== 1110065P20Rik, RIKEN cDNA 1110065P20 gene in Mus musculus ==

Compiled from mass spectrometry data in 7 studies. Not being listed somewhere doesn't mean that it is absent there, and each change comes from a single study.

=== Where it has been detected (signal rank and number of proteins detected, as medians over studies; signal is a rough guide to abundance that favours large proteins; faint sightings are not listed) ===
neural progenitor cells	rank 2400 of 6300 (1 study)
hepatoma cells	rank 5100 of 8600 (1 study)
fibroblasts	rank 5500 of 7900 (1 study)
cortical neurons	rank 5900 of 8600 (1 study)

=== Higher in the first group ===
livers of adult female mice after 24 h fasting | hepatocyte Tsc1 knockout vs wild type | 1.5-fold (n=4)
livers of adult female mice after 24 h fasting | hepatocyte Tsc1 knockout with RagA GTP vs wild type | 1.5-fold (n=4)

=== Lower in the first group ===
splenic CD23+ B cells from mice, purified and stimulated in vitro | TLR9 ligand added vs none, in wild-type B cells stimulated with anti-IgM and anti-CD40 | 1.8-fold (n=4)
splenic CD23+ B cells from mice, purified and stimulated in vitro | TLR9 ligand added vs none, in Rock1 knockout B cells stimulated with anti-IgM and anti-CD40 | 1.5-fold (n=4)
oocytes isolated from mouse ovaries | postnatal day 15 vs day 10 | 2.8-fold (n=6)